## Pseudomonas aeruginosa PA14_58010 (Tetratricopeptide repeat protein)

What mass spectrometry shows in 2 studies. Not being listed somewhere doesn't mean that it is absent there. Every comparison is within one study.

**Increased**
  10 µM calprotectin vs untreated [Pseudomonas aeruginosa PA14 cells grown in metal-replete chemically defined medium]: 3× (n=5)

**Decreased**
  transition to carbon starvation (immediately after switch) vs 48 h nitrogen starvation [Pseudomonas aeruginosa UCBPP-PA14 cells in MOPS minimal medium]: 7.6× (n=4)
  24 h carbon starvation (after nitrogen starvation) vs 48 h nitrogen starvation [Pseudomonas aeruginosa UCBPP-PA14 cells in MOPS minimal medium]: 9.5× (n=4)